Title: Pseudomonas aeruginosa Two-component response regulator CbrB (cbrB)

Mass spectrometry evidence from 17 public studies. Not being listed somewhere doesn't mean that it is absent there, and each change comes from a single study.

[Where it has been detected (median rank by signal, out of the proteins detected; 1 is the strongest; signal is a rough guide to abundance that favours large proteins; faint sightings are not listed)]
• cultured cells (Pseudomonas aeruginosa with Pseudomonas phage WCHPA-P1) [no. 400 of 3400 (1 study)]
• cultured cells (Pseudomonas aeruginosa with Pseudomonas phage phiKZ) [no. 700 of 3000 (2 studies, 640 to 760)]
• cultured cells [no. 820 of 2800 (13 studies, middle half 620 to 1100)]
• intracellular in epithelial cells (Pseudomonas aeruginosa with Homo sapiens) [no. 1800 of 4200 (1 study)]

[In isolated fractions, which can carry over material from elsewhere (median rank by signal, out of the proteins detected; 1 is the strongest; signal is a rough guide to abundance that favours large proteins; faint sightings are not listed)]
• cultured cells, soluble fraction [no. 670 of 2200 (1 study)]

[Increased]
• Pseudomonas aeruginosa cultured in LB medium to early stationary phase; oxaborole-resistant mutant 5 vs wild type: 1.8-fold (n=4)
• Pseudomonas aeruginosa cultured in LB medium to early stationary phase; oxaborole-resistant mutant 7 vs wild type: 1.7-fold (n=4)
• Pseudomonas aeruginosa cultured in LB medium to early stationary phase; oxaborole-resistant mutant 10 vs wild type: 1.8-fold (n=4)
• Pseudomonas aeruginosa cultured in LB medium to early stationary phase; oxaborole-resistant mutant 11 vs wild type: 2-fold (n=4)

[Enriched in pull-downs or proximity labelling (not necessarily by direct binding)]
• probe-labelled, biotin-enriched proteins from Pseudomonas aeruginosa PAO1 cells; heme probe IW39 vs DMSO, cells grown in minimal medium: 2.6-fold (n=4)